**SCO7654, Oxidoreductase, Streptomyces coelicolor**

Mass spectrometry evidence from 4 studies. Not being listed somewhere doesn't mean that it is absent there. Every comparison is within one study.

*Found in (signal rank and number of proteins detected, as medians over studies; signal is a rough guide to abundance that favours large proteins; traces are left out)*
cultured cells [no. 820 of 1900 (4 studies, 480 to 930)]

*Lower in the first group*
Streptomyces coelicolor colonies grown on SFM agar; strain 2H1I vs wild type: quantified only in Wild type (n=3)
Streptomyces coelicolor colonies grown on SFM agar; strain 8H1B vs wild type: quantified only in Wild type (n=3)
Streptomyces coelicolor colonies grown on SFM agar; strain 9H1A vs wild type: quantified only in Wild type (n=3)
Streptomyces coelicolor colonies grown on SFM agar; strain 9H1B vs wild type: quantified only in Wild type (n=3)